== TNC, Tenascin C, Equus caballus ==

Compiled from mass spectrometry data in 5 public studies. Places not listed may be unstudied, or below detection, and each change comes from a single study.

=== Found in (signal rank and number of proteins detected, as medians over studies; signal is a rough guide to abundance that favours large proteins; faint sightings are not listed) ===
* dental pulp — #13 of 880 (1 study)
* deep digital flexor tendon — #59 of 3900 (1 study)
* myofibroblasts — #55 of 3200 (1 study)
* superficial digital flexor tendon — #81 of 4600 (1 study)
* common digital extensor tendon — #76 of 3800 (1 study)
* articular cartilage — #70 of 3000 (1 study)

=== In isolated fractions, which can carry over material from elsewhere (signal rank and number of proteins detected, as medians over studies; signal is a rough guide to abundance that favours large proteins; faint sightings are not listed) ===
* myofibroblasts, culture medium — #8 of 610 (1 study)
* co-culture, culture medium — #15 of 600 (1 study)
* endometrial mesenchymal stem cells, culture medium — #10 of 230 (1 study)
* blood plasma, depleted of abundant proteins — #79 of 930 (1 study)